**Fxyd7 FXYD domain-containing ion transport regulator 7 in Rattus norvegicus**

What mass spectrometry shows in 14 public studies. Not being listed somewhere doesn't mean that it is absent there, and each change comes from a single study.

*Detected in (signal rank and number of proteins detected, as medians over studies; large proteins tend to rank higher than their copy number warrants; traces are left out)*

- cerebral cortex — rank 940 of 3900 (1 study)
- hippocampus — rank 1600 of 5400 (2 studies, 1000 to 2200)
- spinal cord — rank 1600 of 4900 (3 studies, 250 to 2300)
- nucleus accumbens — rank 1800 of 4600 (1 study)
- cerebellum molecular layer — rank 2000 of 5100 (1 study)
- brain — rank 1900 of 3500 (3 studies, 1000 to 3700)
- cerebellar white matter — rank 2500 of 4900 (1 study)
- medial prefrontal cortex — rank 3100 of 4500 (1 study)
- neurointermediate lobe of pituitary — rank 4600 of 7400 (2 studies, 4500 to 4600)

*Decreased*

- NHE6 knockout vs wild type — hippocampus of 8.5-month-old male rats — 1.6-fold (n=7)

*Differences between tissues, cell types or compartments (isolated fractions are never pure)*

- synaptic vesicle fraction vs synaptosome fraction — Rattus norvegicus brain — 3.5-fold lower (n=3)
- brain vs liver — Rattus norvegicus — quantified only in brain (n=3)